== Negative-mode LC-MS metabolite profile of plasma from unirradiated female rats ==

Female rats were anesthetized with intraperitoneal chloral hydrate but not irradiated, serving as controls for a whole-thorax X-ray irradiation study of radiation-induced lung injury. Blood plasma taken about 5 hours later was extracted with acetonitrile and analysed by reversed-phase LC-MS in negative ion mode, which favours acidic molecules such as fatty acids, organic acids and bile acids.

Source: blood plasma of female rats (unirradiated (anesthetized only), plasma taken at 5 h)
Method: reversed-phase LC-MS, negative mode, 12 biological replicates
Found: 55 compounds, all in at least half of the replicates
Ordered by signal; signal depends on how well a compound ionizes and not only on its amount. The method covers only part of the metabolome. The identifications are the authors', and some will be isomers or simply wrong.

1. FA 18:1
2. FA 20:4
3. FA 18:0
4. Linolenic acid
5. LPA 20:4
6. 4-Hydroxybenzenesulfonic acid
7. LPA 20:1
8. FA 22:6
9. Myristic acid
10. Heneicosanoic acid
11. FA 22:5
12. Indoxyl sulfate
13. FA 20:5
14. Arachidic acid
15. FA 20:3
16. Nonadecanoic acid
17. FA 20:2
18. LPE 20:2
19. FA 19:2
20. Citric acid
21. Linoleic acid
22. Phosphoric acid
23. Lactic acid
24. PI 36:4
25. Cholic acid
26. LPA 14:0
27. PI 34:2
28. alpha-Muricholic acid
29. Taurocholic acid
30. Erucic acid
31. Uridine
32. Uric acid
33. Taurohyodeoxycholic acid
34. Tauro-alpha-muricholic acid
35. Pantothenic acid
36. 4-Hydroxyphenyllactic acid
37. Indole-3-lactic acid
38. cis-Aconitic acid
39. 2-Oxoglutaric acid
40. Glycohyodeoxycholic acid
41. 2,3-Dihydroxybenzoic acid
42. Malic acid
43. 5-Hydroxyindoleacetic acid
44. 2-Hydroxybutyric acid
45. Ascorbic acid
46. Pyruvic acid
47. Succinic acid
48. Biliverdin
49. N-Acetylneuraminic acid
50. 2-Hydroxy-2-methylbutyric acid
51. Nicotinic acid
52. Thyroxine
53. Gluconic acid
54. PI 18:1_22:6
55. 7,10,13-Hexadecatrienoic acid

Free fatty acids dominate the list, led by FA 18:1 and palmitic acid and followed by arachidonic acid (FA 20:4) and stearic acid (FA 18:0). Taurine-conjugated bile acids, including tauro-alpha-muricholic acid, a muricholate typical of rodents, are detected at much lower levels. Peak areas depend on how readily each compound ionizes, so ranks across chemical classes are only approximate.